**Vitis vinifera VIT_00s2576g00010 (Phosphoenolpyruvate carboxykinase (ATP))**

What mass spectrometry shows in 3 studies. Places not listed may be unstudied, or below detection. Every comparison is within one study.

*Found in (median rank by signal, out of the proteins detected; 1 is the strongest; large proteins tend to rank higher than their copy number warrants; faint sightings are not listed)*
berry skin (Vitis vinifera with Vitis berlandieri with Vitis riparia): #140 of 1000 (1 study)
berry skin (Vitis vinifera with Vitis labrusca): #160 of 820 (1 study)
berry skin: #230 of 1000 (1 study)
leaf petiole (Vitis vinifera with Grapevine red blotch virus): #1400 of 4000 (1 study)
leaf petiole: #1500 of 3900 (1 study)
leaf (Vitis vinifera with Grapevine red blotch virus): #1600 of 3000 (1 study)
leaf: #1600 of 2900 (1 study)

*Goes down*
berry mesocarp of Niagara Rosada grapevine; post-veraison vs veraison: 2× (n=3)